Title: Ribonuclease T2 (Rnaset2), Rattus norvegicus

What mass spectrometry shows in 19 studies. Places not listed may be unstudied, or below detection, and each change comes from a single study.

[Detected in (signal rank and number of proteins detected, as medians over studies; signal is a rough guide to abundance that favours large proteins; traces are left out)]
- urine; rank 360 of 1900 (1 study)
- cerebrospinal fluid; rank 270 of 480 (1 study)
- kidney; rank 1600 of 5300 (2 studies, 1400 to 1700)
- submandibular gland; rank 2000 of 4700 (1 study)
- cardiomyocytes; rank 2500 of 4700 (2 studies, 2400 to 2700)
- liver; rank 2300 of 3400 (1 study)
- thymus; rank 2700 of 3800 (1 study)
- bone marrow mesenchymal stromal cells; rank 3700 of 7300 (1 study)
- INS-1 cells; rank 3000 of 4600 (1 study)
- INS-1E cells; rank 5300 of 10000 (1 study)
- frontal cortex; rank 4500 of 6700 (1 study)

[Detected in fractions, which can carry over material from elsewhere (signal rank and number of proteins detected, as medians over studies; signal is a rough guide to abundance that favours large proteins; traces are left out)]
- cultured neuronal cells, culture medium; rank 630 of 2900 (1 study)

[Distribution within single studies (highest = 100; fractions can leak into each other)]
- microvascular fragment spheroids 100, tumor cell spheroids 49, angiotumoroids 46
- fractions of INS-1E cells: membranes 100, whole 62, nucleus 26, cytoplasm 13

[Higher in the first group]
- NHE6 knockout vs wild type, in hippocampus of young (1.5-month-old) male rats: 1.8× (n=7)
- NHE6 knockout vs wild type, in hippocampus of 8.5-month-old male rats: 2.2× (n=7)
- 1 day of differentiation vs undifferentiated myoblasts, in membrane-enriched fraction of rat L6 myoblast cell line differentiated into myotubes: 1.3× (n=3)
- 3 days of differentiation vs undifferentiated myoblasts, in membrane-enriched fraction of rat L6 myoblast cell line differentiated into myotubes: 2.1× (n=3)
- 3 h after oleic acid vs before treatment, in lung tissue of rats: 1.6× (n=3)

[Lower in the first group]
- angiotumoroid (tumor cells plus microvascular fragments) vs microvascular fragment spheroid, in angiotumoroids of primary rat breast tumor cells co-cultured with adipose-derived microvascular fragments in low-attachment culture vs spheroids of rat adipose-derived microvascular fragments grown in low-attachment culture: 2× (n=4)
- bile acid diet (1% w/w, 10 days) vs control diet, in colonic epithelial cells isolated from male Wistar Munich rats: 1.5× (n=5)

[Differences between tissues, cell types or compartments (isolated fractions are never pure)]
- defect callus with scaffold vs contralateral bone, non-diabetic rats, 21 days, in femoral bone tissue of rats: 1.6× lower (n=4)
- defect callus with scaffold vs contralateral bone, diabetic rats, 21 days, in femoral bone tissue of rats: 1.7× lower (n=4)
- cytoplasm vs total lysate, in Rattus norvegicus INS-1E cells: 5.5× lower (n=3)
- nucleus vs total lysate, in Rattus norvegicus INS-1E cells: 2.4× lower (n=3)